# LDBPK_261510 – RRM domain-containing protein in Leishmania donovani

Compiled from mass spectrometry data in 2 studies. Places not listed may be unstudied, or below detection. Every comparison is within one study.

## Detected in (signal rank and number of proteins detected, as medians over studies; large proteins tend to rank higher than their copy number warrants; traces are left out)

* axenic amastigotes; #1400 of 2500 (1 study)
* cultured cells; #2600 of 5800 (2 studies, 2400 to 2900)

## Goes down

* 48 h putrescine starvation vs putrescine-supplemented 0 h — Leishmania donovani ornithine decarboxylase deletion (del-odc) promastigotes — 1.4× (n=3)